**60S acidic ribosomal protein P0 (ROHU_005327), Labeo rohita [A0A498NCF3]**

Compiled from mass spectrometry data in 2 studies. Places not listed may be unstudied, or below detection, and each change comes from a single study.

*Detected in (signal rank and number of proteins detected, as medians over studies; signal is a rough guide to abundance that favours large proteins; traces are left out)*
* intestine [#220 of 2000 (1 study)]
* kidney [#260 of 820 (1 study)]
* kidney (Labeo rohita with Edwardsiella tarda) [#240 of 660 (1 study)]